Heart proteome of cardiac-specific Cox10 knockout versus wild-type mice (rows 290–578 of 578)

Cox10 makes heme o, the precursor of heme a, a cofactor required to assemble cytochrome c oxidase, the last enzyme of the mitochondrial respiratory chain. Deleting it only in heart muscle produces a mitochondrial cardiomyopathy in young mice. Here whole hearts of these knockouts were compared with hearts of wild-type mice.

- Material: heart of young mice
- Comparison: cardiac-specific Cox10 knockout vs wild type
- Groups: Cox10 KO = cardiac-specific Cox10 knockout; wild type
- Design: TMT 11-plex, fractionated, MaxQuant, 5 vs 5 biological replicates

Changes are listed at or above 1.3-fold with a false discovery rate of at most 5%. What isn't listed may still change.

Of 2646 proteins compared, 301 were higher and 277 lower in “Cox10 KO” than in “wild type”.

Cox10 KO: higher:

| gene | description | fold change |
| --- | --- | --- |
| Gk | Glycerol kinase | 1.5-fold |
| Coro6 | Coronin-6 | 1.5-fold |
| Gfm2 | Ribosome-releasing factor 2, mitochondrial | 1.5-fold |
| Cdipt | CDP-diacylglycerol--inositol 3-phosphatidyltransferase | 1.5-fold |
| Mrpl28 | Large ribosomal subunit protein bL28m | 1.5-fold |
| Timm50 | Mitochondrial import inner membrane translocase subunit TIM50 | 1.5-fold |
| Mrps27 | Small ribosomal subunit protein mS27 | 1.5-fold |
| Trnt1 | CCA tRNA nucleotidyltransferase 1, mitochondrial | 1.5-fold |
| Mrpl1 | Large ribosomal subunit protein uL1m | 1.5-fold |
| Tmed4 | Transmembrane emp24 domain-containing protein 4 | 1.5-fold |
| Ehd4 | EH domain-containing protein 4 | 1.5-fold |
| Pfkp | ATP-dependent 6-phosphofructokinase, platelet type | 1.5-fold |
| Entpd5 | Ectonucleoside triphosphate diphosphohydrolase 5 | 1.5-fold |
| Pofut2 | GDP-fucose protein O-fucosyltransferase 2 | 1.5-fold |
| D17h6s53e | Uncharacterized protein C6orf47 homolog | 1.5-fold |
| Hk2 | Hexokinase-2 | 1.5-fold |
| Atad3a | ATPase family AAA domain-containing protein 3A | 1.5-fold |
| Tm9sf4 | Transmembrane 9 superfamily member 4 | 1.5-fold |
| Bax | Apoptosis regulator BAX | 1.5-fold |
| Ybx3 | Y-box-binding protein 3 | 1.4-fold |
| Esd | S-formylglutathione hydrolase | 1.4-fold |
| Des | Desmin | 1.4-fold |
| Mrpl4 | Large ribosomal subunit protein uL4m | 1.4-fold |
| Mrpl21 | Large ribosomal subunit protein bL21m | 1.4-fold |
| Alpk3 | Alpha-protein kinase 3 | 1.4-fold |
| Mrpl19 | Large ribosomal subunit protein bL19m | 1.4-fold |
| Eif4a1 | Eukaryotic initiation factor 4A-I | 1.4-fold |
| Mrpl2 | Large ribosomal subunit protein uL2m | 1.4-fold |
| Bag6 | Large proline-rich protein BAG6 | 1.4-fold |
| Sec24a | Protein transport protein Sec24A | 1.4-fold |
| Cltb | Clathrin light chain B | 1.4-fold |
| Afg3l1 | Mitochondrial inner membrane m-AAA protease component AFG3L1 | 1.4-fold |
| Hdhd5 | Haloacid dehalogenase-like hydrolase domain-containing 5 | 1.4-fold |
| Asph | Aspartyl/asparaginyl beta-hydroxylase | 1.4-fold |
| Itgav | Integrin alpha-V | 1.4-fold |
| Vps29 | Vacuolar protein sorting-associated protein 29 | 1.4-fold |
| Fbxo40 | F-box only protein 40 | 1.4-fold |
| Cnpy2 | Protein canopy homolog 2 | 1.4-fold |
| Eif2b2 | Translation initiation factor eIF2B subunit beta | 1.4-fold |
| Picalm | Phosphatidylinositol-binding clathrin assembly protein | 1.4-fold |
| Tmed10 | Transmembrane emp24 domain-containing protein 10 | 1.4-fold |
| Cygb | Cytoglobin | 1.4-fold |
| Tmed9 | Transmembrane emp24 domain-containing protein 9 | 1.4-fold |
| Ap1g1 | AP-1 complex subunit gamma-1 | 1.4-fold |
| Plpbp | Pyridoxal phosphate homeostasis protein | 1.4-fold |
| Mrpl40 | Large ribosomal subunit protein mL40 | 1.4-fold |
| Mrpl45 | Large ribosomal subunit protein mL45 | 1.4-fold |
| Naa15 | N-alpha-acetyltransferase 15, NatA auxiliary subunit | 1.4-fold |
| Clpx | ATP-dependent clpX-like chaperone, mitochondrial | 1.4-fold |
| Tubb2a | Tubulin beta-2A chain | 1.4-fold |
| Fkbp5 | Peptidyl-prolyl cis-trans isomerase FKBP5 | 1.4-fold |
| Ehbp1l1 | EH domain-binding protein 1-like protein 1 | 1.4-fold |
| Mrps28 | Small ribosomal subunit protein bS1m | 1.4-fold |
| P4ha2 | Prolyl 4-hydroxylase subunit alpha-2 | 1.4-fold |
| Ncl | Nucleolin | 1.4-fold |
| Smpd2 | Sphingomyelin phosphodiesterase 2 | 1.4-fold |
| Map4 | Microtubule-associated protein 4 | 1.4-fold |
| Cryab | Alpha-crystallin B chain | 1.4-fold |
| Mrpl37 | Large ribosomal subunit protein mL37 | 1.4-fold |
| Mrps31 | Small ribosomal subunit protein mS31 | 1.4-fold |
| Nsdhl | Sterol-4-alpha-carboxylate 3-dehydrogenase, decarboxylating | 1.4-fold |
| Cnbp | CCHC-type zinc finger nucleic acid binding protein | 1.4-fold |
| Cisd2 | CDGSH iron-sulfur domain-containing protein 2 | 1.4-fold |
| Lman1 | Protein ERGIC-53 | 1.4-fold |
| Afg2a | ATPase family gene 2 protein homolog A | 1.4-fold |
| Eprs1 | Bifunctional glutamate/proline--tRNA ligase | 1.4-fold |
| Adck1 | AarF domain-containing protein kinase 1 | 1.4-fold |
| Mmrn2 | Multimerin-2 | 1.4-fold |
| Stbd1 | Starch-binding domain-containing protein 1 | 1.4-fold |
| Eif2s3x | Eukaryotic translation initiation factor 2 subunit 3, X-linked | 1.4-fold |
| Septin11/Septin6 | Septin-11 | 1.4-fold |
| Hsp90aa1 | Heat shock protein HSP 90-alpha | 1.4-fold |
| Mrpl39 | Large ribosomal subunit protein mL39 | 1.4-fold |
| Fmnl3/Fmnl2 | Formin-like protein 3 | 1.4-fold |
| Eif6 | Eukaryotic translation initiation factor 6 | 1.4-fold |
| Acot2 | Acyl-coenzyme A thioesterase 2, mitochondrial | 1.4-fold |
| Arhgap1 | Rho GTPase-activating protein 1 | 1.4-fold |
| Mrpl27 | Large ribosomal subunit protein bL27m | 1.4-fold |
| Abhd16a | Phosphatidylserine lipase ABHD16A | 1.4-fold |
| Ddx21 | Nucleolar RNA helicase 2 | 1.4-fold |
| Styxl2 | Serine/threonine/tyrosine-interacting-like protein 2 | 1.4-fold |
| Slc3a2 | Amino acid transporter heavy chain SLC3A2 | 1.4-fold |
| Fkbp10 | Peptidyl-prolyl cis-trans isomerase FKBP10 | 1.4-fold |
| Me1 | NADP-dependent malic enzyme | 1.4-fold |
| Adrm1 | Proteasomal ubiquitin receptor ADRM1 | 1.4-fold |
| Mrpl43 | Large ribosomal subunit protein mL43 | 1.4-fold |
| Bag2 | BAG family molecular chaperone regulator 2 | 1.4-fold |
| Eif3g | Eukaryotic translation initiation factor 3 subunit G | 1.4-fold |
| Mrpl49 | Large ribosomal subunit protein mL49 | 1.4-fold |
| Mrpl9 | Large ribosomal subunit protein bL9m | 1.4-fold |
| Scfd1 | Sec1 family domain-containing protein 1 | 1.4-fold |
| Calu | Calumenin | 1.4-fold |
| Dym | Dymeclin | 1.4-fold |
| Mrpl15 | Large ribosomal subunit protein uL15m | 1.4-fold |
| Mrpl13 | Large ribosomal subunit protein uL13m | 1.4-fold |
| Mrpl57 | Large ribosomal subunit protein mL63 | 1.4-fold |
| Pex14 | Peroxisomal membrane protein PEX14 | 1.4-fold |
| Dap3 | Small ribosomal subunit protein mS29 | 1.4-fold |
| Pmpcb | Mitochondrial-processing peptidase subunit beta | 1.3-fold |
| Mrps23 | Small ribosomal subunit protein mS23 | 1.3-fold |
| Eif2b1 | Translation initiation factor eIF2B subunit alpha | 1.3-fold |
| Eef1a1 | Elongation factor 1-alpha 1 | 1.3-fold |
| Psmd11 | 26S proteasome non-ATPase regulatory subunit 11 | 1.3-fold |
| Fscn1 | Fascin | 1.3-fold |
| Sec13 | Protein SEC13 homolog | 1.3-fold |
| Cltc | Clathrin heavy chain 1 | 1.3-fold |
| Eif3h | Eukaryotic translation initiation factor 3 subunit H | 1.3-fold |
| Wdr1 | WD repeat-containing protein 1 | 1.3-fold |
| Arpc1b | Actin-related protein 2/3 complex subunit 1B | 1.3-fold |
| Antkmt | Adenine nucleotide translocase lysine N-methyltransferase | 1.3-fold |
| Eif2b5 | Translation initiation factor eIF2B subunit epsilon | 1.3-fold |
| Tuba8 | Tubulin alpha-8 chain | 1.3-fold |
| Eif4e | Eukaryotic translation initiation factor 4E | 1.3-fold |
| Mboat7 | Membrane-bound acylglycerophosphatidylinositol O-acyltransferase MBOAT7 | 1.3-fold |
| Mrpl38 | Large ribosomal subunit protein mL38 | 1.3-fold |
| Psmd6 | 26S proteasome non-ATPase regulatory subunit 6 | 1.3-fold |
| Hm13 | Signal peptide peptidase | 1.3-fold |
| Eif2s1 | Eukaryotic translation initiation factor 2 subunit 1 | 1.3-fold |
| Ap3d1 | AP-3 complex subunit delta-1 | 1.3-fold |
| Mrpl58 | Large ribosomal subunit protein mL62 | 1.3-fold |
| Psmd8 | 26S proteasome non-ATPase regulatory subunit 8 | 1.3-fold |
| Psmd12 | 26S proteasome non-ATPase regulatory subunit 12 | 1.3-fold |
| Eif3b | Eukaryotic translation initiation factor 3 subunit B | 1.3-fold |
| Hibadh | 3-hydroxyisobutyrate dehydrogenase, mitochondrial | 1.3-fold |
| Arfgef2 | Brefeldin A-inhibited guanine nucleotide-exchange protein 2 | 1.3-fold |
| Tomm70 | Mitochondrial import receptor subunit TOM70 | 1.3-fold |
| Ogt | UDP-N-acetylglucosamine--peptide N-acetylglucosaminyltransferase 110 kDa subunit | 1.3-fold |
| Dnajb4 | DnaJ homolog subfamily B member 4 | 1.3-fold |
| Hspa9 | Stress-70 protein, mitochondrial | 1.3-fold |
| P4hb | Protein disulfide-isomerase | 1.3-fold |
| Arap1 | Arf-GAP with Rho-GAP domain, ANK repeat and PH domain-containing protein 1 | 1.3-fold |
| Dnaja3 | DnaJ homolog subfamily A member 3, mitochondrial | 1.3-fold |
| Tmem205 | Transmembrane protein 205 | 1.3-fold |
| Mrpl47 | Large ribosomal subunit protein uL29m | 1.3-fold |
| Usp14 | Ubiquitin carboxyl-terminal hydrolase 14 | 1.3-fold |
| Eif3f | Eukaryotic translation initiation factor 3 subunit F | 1.3-fold |
| Atp6v1c1 | V-type proton ATPase subunit C 1 | 1.3-fold |
| Stard7 | StAR-related lipid transfer protein 7, mitochondrial | 1.3-fold |
| Apmap | Adipocyte plasma membrane-associated protein | 1.3-fold |
| Mrps11 | Small ribosomal subunit protein uS11m | 1.3-fold |
| Rbm3 | RNA-binding protein 3 | 1.3-fold |
| Mrpl48 | Large ribosomal subunit protein mL48 | 1.3-fold |
| Mrpl53 | Large ribosomal subunit protein mL53 | 1.3-fold |
| Srpra | Signal recognition particle receptor subunit alpha | 1.3-fold |
| Bysl | Bystin | 1.3-fold |
| Ptcd3 | Small ribosomal subunit protein mS39 | 1.3-fold |
| Tom1 | Target of Myb1 membrane trafficking protein | 1.3-fold |
| Vamp8 | Vesicle-associated membrane protein 8 | 1.3-fold |
| Atp6v1a | V-type proton ATPase catalytic subunit A | 1.3-fold |
| Coa7 | Cytochrome c oxidase assembly factor 7 | 1.3-fold |
| Taco1 | Translational activator of cytochrome c oxidase 1 | 1.3-fold |
| Vars1 | Valine--tRNA ligase | 1.3-fold |
| Afg3l2 | Mitochondrial inner membrane m-AAA protease component AFG3L2 | 1.3-fold |
| Lpcat3 | Lysophospholipid acyltransferase 5 | 1.3-fold |
| Copz1 | Coatomer subunit zeta-1 | 1.3-fold |
| Rps10 | Small ribosomal subunit protein eS10 | 1.3-fold |

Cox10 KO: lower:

| gene | protein name | fold change |
| --- | --- | --- |
| Dcps | m7GpppX diphosphatase | 1.5-fold |
| Serpina1d | Alpha-1-antitrypsin 1-4 | 1.5-fold |
| Aldh2 | Aldehyde dehydrogenase, mitochondrial | 1.5-fold |
| Akr1b1 | Aldo-keto reductase family 1 member B1 | 1.5-fold |
| Cfh | Complement factor H | 1.5-fold |
| Myoz2 | Myozenin-2 | 1.5-fold |
| Psme1 | Proteasome activator complex subunit 1 | 1.5-fold |
| Mb | Myoglobin | 1.5-fold |
| Klhl41 | Kelch-like protein 41 | 1.5-fold |
| Myh6 | Myosin-6 | 1.5-fold |
| Gpld1 | Phosphatidylinositol-glycan-specific phospholipase D | 1.5-fold |
| Stat5b/Stat5a | Signal transducer and activator of transcription 5B | 1.5-fold |
| Hook3 | Protein Hook homolog 3 | 1.5-fold |
| Pycard | Apoptosis-associated speck-like protein containing a CARD | 1.5-fold |
| Spta1 | Spectrin alpha chain, erythrocytic 1 | 1.5-fold |
| Macroh2a1 | Core histone macro-H2A.1 | 1.5-fold |
| C3 | Complement C3 | 1.5-fold |
| Cnn1 | Calponin-1 | 1.5-fold |
| Aldh7a1 | Alpha-aminoadipic semialdehyde dehydrogenase | 1.5-fold |
| Casq2 | Calsequestrin-2 | 1.5-fold |
| Gstm2 | Glutathione S-transferase Mu 2 | 1.5-fold |
| Ankh | Mineralization regulator ANKH | 1.5-fold |
| Echdc3 | Enoyl-CoA hydratase domain-containing protein 3, mitochondrial | 1.5-fold |
| Pank4 | 4'-phosphopantetheine phosphatase | 1.5-fold |
| Cdh13 | Cadherin-13 | 1.4-fold |
| Coq6 | Ubiquinone biosynthesis monooxygenase COQ6, mitochondrial | 1.4-fold |
| Acta2/Actc1/Actg2 | Actin, aortic smooth muscle | 1.4-fold |
| Anks1a | Ankyrin repeat and SAM domain-containing protein 1A | 1.4-fold |
| Ddt | D-dopachrome decarboxylase | 1.4-fold |
| Dynll2/Dynll1 | Dynein light chain 2, cytoplasmic | 1.4-fold |
| Bckdhb | 2-oxoisovalerate dehydrogenase subunit beta, mitochondrial | 1.4-fold |
| Kgd4 | Alpha-ketoglutarate dehydrogenase component 4 | 1.4-fold |
| C4b | Complement C4-B | 1.4-fold |
| Mecp2 | Methyl-CpG-binding protein 2 | 1.4-fold |
| Rnpep | Aminopeptidase B | 1.4-fold |
| Atp2a2 | Sarcoplasmic/endoplasmic reticulum calcium ATPase 2 | 1.4-fold |
| Kyat1 | Kynurenine--oxoglutarate transaminase 1 | 1.4-fold |
| Ldha | L-lactate dehydrogenase A chain | 1.4-fold |
| Sub1 | Activated RNA polymerase II transcriptional coactivator p15 | 1.4-fold |
| Ube2n | Ubiquitin-conjugating enzyme E2 N | 1.4-fold |
| Palmd | Palmdelphin | 1.4-fold |
| Msrb2 | Methionine-R-sulfoxide reductase B2, mitochondrial | 1.4-fold |
| Gpc1 | Glypican-1 | 1.4-fold |
| Pcnp | PEST proteolytic signal-containing nuclear protein | 1.4-fold |
| Tmx4 | Thioredoxin-related transmembrane protein 4 | 1.4-fold |
| Plin3 | Perilipin-3 | 1.4-fold |
| Sptb | Spectrin beta chain, erythrocytic | 1.4-fold |
| Macroh2a2 | Core histone macro-H2A.2 | 1.4-fold |
| Nebl | Nebulette | 1.4-fold |
| Ctcf | Transcriptional repressor CTCF | 1.4-fold |
| Dbt | Lipoamide acyltransferase component of branched-chain alpha-keto acid dehydrogenase complex, mitochondrial | 1.4-fold |
| Itpr3 | Inositol 1,4,5-trisphosphate-gated calcium channel ITPR3 | 1.4-fold |
| Ampd3 | AMP deaminase 3 | 1.4-fold |
| Pdk2 | [Pyruvate dehydrogenase (acetyl-transferring)] kinase isozyme 2, mitochondrial | 1.4-fold |
| Cbr1 | Carbonyl reductase [NADPH] 1 | 1.4-fold |
| Adipoq | Adiponectin | 1.4-fold |
| Hmga1 | High mobility group protein HMG-I/HMG-Y | 1.4-fold |
| Mark3 | MAP/microtubule affinity-regulating kinase 3 | 1.4-fold |
| Ttn | Titin | 1.4-fold |
| Slc25a35 | Solute carrier family 25 member 35 | 1.4-fold |
| Tppp3 | Tubulin polymerization-promoting protein family member 3 | 1.4-fold |
| Gbp2 | Guanylate-binding protein 2 | 1.4-fold |
| Cav3 | Caveolin-3 | 1.4-fold |
| Ndufa5 | NADH dehydrogenase [ubiquinone] 1 alpha subcomplex subunit 5 | 1.4-fold |
| Fn3k | Fructosamine-3-kinase | 1.4-fold |
| Ca4 | Carbonic anhydrase 4 | 1.4-fold |
| Akr7a2 | Aflatoxin B1 aldehyde reductase member 2 | 1.4-fold |
| Spr | Sepiapterin reductase | 1.4-fold |
| Fundc2 | FUN14 domain-containing protein 2 | 1.4-fold |
| As3mt | Arsenite methyltransferase | 1.4-fold |
| Slc30a9 | Proton-coupled zinc antiporter SLC30A9, mitochondrial | 1.4-fold |
| Ppp2r5c | Serine/threonine-protein phosphatase 2A 56 kDa regulatory subunit gamma isoform | 1.4-fold |
| Nit2 | Omega-amidase NIT2 | 1.4-fold |
| Tst | Thiosulfate sulfurtransferase | 1.4-fold |
| Ttc38 | Tetratricopeptide repeat protein 38 | 1.4-fold |
| Atp1b1 | Sodium/potassium-transporting ATPase subunit beta-1 | 1.4-fold |
| Atp1a1 | Sodium/potassium-transporting ATPase subunit alpha-1 | 1.4-fold |
| Lmnb1 | Lamin-B1 | 1.4-fold |
| Psme2 | Proteasome activator complex subunit 2 | 1.4-fold |
| Ggct | Gamma-glutamylcyclotransferase | 1.4-fold |
| Hint1 | Adenosine 5'-monophosphoramidase HINT1 | 1.4-fold |
| Phldb1 | Pleckstrin homology-like domain family B member 1 | 1.4-fold |
| Atl2 | Atlastin-2 | 1.4-fold |
| Mybpc3 | Myosin-binding protein C, cardiac-type | 1.4-fold |
| Hp1bp3 | Heterochromatin protein 1-binding protein 3 | 1.4-fold |
| Ndufv2 | NADH dehydrogenase [ubiquinone] flavoprotein 2, mitochondrial | 1.4-fold |
| Coq3 | Ubiquinone biosynthesis O-methyltransferase, mitochondrial | 1.4-fold |
| Snap23 | Synaptosomal-associated protein 23 | 1.4-fold |
| Camk2g/Camk2b | Calcium/calmodulin-dependent protein kinase type II subunit gamma | 1.4-fold |
| Serpina1b | Alpha-1-antitrypsin 1-2 | 1.3-fold |
| Cryz | Quinone oxidoreductase | 1.3-fold |
| Tmx1 | Thioredoxin-related transmembrane protein 1 | 1.3-fold |
| Ptbp2 | Polypyrimidine tract-binding protein 2 | 1.3-fold |
| Uap1 | UDP-N-acetylhexosamine pyrophosphorylase | 1.3-fold |
| Homer1 | Homer protein homolog 1 | 1.3-fold |
| Abracl | Costars family protein ABRACL | 1.3-fold |
| Fgf1 | Fibroblast growth factor 1 | 1.3-fold |
| Hdgf | Hepatoma-derived growth factor | 1.3-fold |
| Cavin3 | Caveolae-associated protein 3 | 1.3-fold |
| Nt5c3a | Cytosolic 5'-nucleotidase 3A | 1.3-fold |
| Mdh1 | Malate dehydrogenase, cytoplasmic | 1.3-fold |
| Plin2 | Perilipin-2 | 1.3-fold |
| Acadsb | Short/branched chain specific acyl-CoA dehydrogenase, mitochondrial | 1.3-fold |
| Fhod3 | FH1/FH2 domain-containing protein 3 | 1.3-fold |
| Tpm3 | Tropomyosin alpha-3 chain | 1.3-fold |
| Gc | Vitamin D-binding protein | 1.3-fold |
| Kank2 | KN motif and ankyrin repeat domain-containing protein 2 | 1.3-fold |
| Lipe | Hormone-sensitive lipase | 1.3-fold |
| Lamb1 | Laminin subunit beta-1 | 1.3-fold |
| Gtf2i | General transcription factor II-I | 1.3-fold |
| Fn3krp | Ketosamine-3-kinase | 1.3-fold |
| Npepps | Puromycin-sensitive aminopeptidase | 1.3-fold |
| Serpina6 | Corticosteroid-binding globulin | 1.3-fold |
| Blmh | Bleomycin hydrolase | 1.3-fold |
| Prdx2 | Peroxiredoxin-2 | 1.3-fold |
| Dek | Protein DEK | 1.3-fold |
| Capn1 | Calpain-1 catalytic subunit | 1.3-fold |
| Anxa11 | Annexin A11 | 1.3-fold |
| Add3 | Gamma-adducin | 1.3-fold |
| Jup | Junction plakoglobin | 1.3-fold |
| Rcsd1 | CapZ-interacting protein | 1.3-fold |
| Bckdha | 2-oxoisovalerate dehydrogenase subunit alpha, mitochondrial | 1.3-fold |
| Myom1 | Myomesin-1 | 1.3-fold |
| Ubxn6 | UBX domain-containing protein 6 | 1.3-fold |
| Ces1c | Carboxylesterase 1C | 1.3-fold |
| Manba | Beta-mannosidase | 1.3-fold |
| Capza2 | F-actin-capping protein subunit alpha-2 | 1.3-fold |
| H1-4 | Histone H1.4 | 1.3-fold |
| Grb2 | Growth factor receptor-bound protein 2 | 1.3-fold |
| Mccc1 | Methylcrotonoyl-CoA carboxylase subunit alpha, mitochondrial | 1.3-fold |
| Ensa | Alpha-endosulfine | 1.3-fold |
| Cav1 | Caveolin-1 | 1.3-fold |
| Actn2 | Alpha-actinin-2 | 1.3-fold |